## ACTN2, Alpha-actinin-2, Bos taurus [Q3ZC55]

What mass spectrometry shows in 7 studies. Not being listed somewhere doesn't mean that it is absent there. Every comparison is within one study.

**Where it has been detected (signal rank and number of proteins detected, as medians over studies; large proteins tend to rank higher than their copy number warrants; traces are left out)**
longissimus thoracis muscle [#26 of 600 (1 study)]
skeletal muscle [#29 of 580 (2 studies, 18 to 40)]
cerebral cortex [#230 of 1200 (1 study)]
myoblasts [#520 of 4800 (1 study)]
granulosa cells [#2700 of 4100 (1 study)]

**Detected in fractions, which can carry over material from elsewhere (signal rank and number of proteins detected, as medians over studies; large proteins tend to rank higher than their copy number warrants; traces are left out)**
heart, mitochondria [#200 of 3500 (1 study)]

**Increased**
conventional differentiation medium vs undifferentiated myoblasts in myoblast medium, in primary bovine myoblast lines derived from skeletal muscle and expanded in culture: 4x (n=2)